# SpoOJ/ParA/ParB/repB family protein (CD630_09960), Clostridioides difficile [Q18AJ7]

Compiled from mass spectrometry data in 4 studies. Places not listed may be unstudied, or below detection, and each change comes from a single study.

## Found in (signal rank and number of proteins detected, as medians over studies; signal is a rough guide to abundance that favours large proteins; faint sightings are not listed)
cultured cells  #780 of 1600 (3 studies, 440 to 950)
cultured cells (Clostridioides difficile with Agathobacter rectalis)  #1200 of 1700 (1 study)

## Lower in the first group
spores vs vegetative cells — spores of Clostridioides difficile 630 vs vegetative cells of Clostridioides difficile 630 grown in culture — 5.7-fold (n=3)